== RpL8 – Large ribosomal subunit protein uL2 in Drosophila melanogaster ==

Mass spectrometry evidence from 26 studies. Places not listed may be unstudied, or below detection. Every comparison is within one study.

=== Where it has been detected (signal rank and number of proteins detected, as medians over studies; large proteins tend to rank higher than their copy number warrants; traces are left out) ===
  prepupa: no. 67 of 6900 (1 study)
  testis: no. 62 of 5700 (1 study)
  larva: no. 71 of 5100 (2 studies, 30 to 110)
  male accessory gland: no. 65 of 1500 (1 study)
  S2 cells: no. 97 of 1400 (1 study)
  S2 cells (Drosophila melanogaster with Cricket paralysis virus): no. 110 of 1400 (1 study)
  S2R+ cells: no. 210 of 4200 (1 study)
  whole body: no. 270 of 3100 (3 studies, 160 to 270)
  trachea: no. 140 of 700 (1 study)
  female reproductive tract: no. 220 of 1700 (1 study)
  head: no. 480 of 4600 (4 studies, 88 to 790)
  flight muscle: no. 340 of 2200 (1 study)
  midgut: no. 380 of 1400 (3 studies, 250 to 390)
  embryo: no. 460 of 1600 (1 study)
  preblastoderm embryo extract: no. 1000 of 2500 (1 study)

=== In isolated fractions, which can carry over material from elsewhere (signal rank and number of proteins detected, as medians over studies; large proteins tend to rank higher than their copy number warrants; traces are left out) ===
  embryo, nucleus: no. 55 of 3600 (1 study)
  S2 cells, lipid droplets: no. 81 of 4100 (1 study)
  ovarian somatic cells, chromatin: no. 46 of 690 (1 study)
  L2-4 cells, membranes: no. 110 of 3900 (1 study)
  L2-4 cells, final pellet: no. 110 of 3300 (1 study)
  L2-4 cells, soluble nuclear extract: no. 120 of 3800 (1 study)
  L2-4 cells, cytoplasm: no. 120 of 3300 (1 study)
  embryo, nuclear matrix: no. 95 of 1300 (1 study)
  Kc167 cells, nucleus: no. 200 of 3600 (1 study)
  L2-4 cells, chromatin: no. 200 of 3400 (1 study)
  brain, mitochondria: no. 350 of 2000 (1 study)

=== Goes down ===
  lgl mutant vs wild type, at 6 h — intestines of adult Drosophila melanogaster — 3.1× (n=3)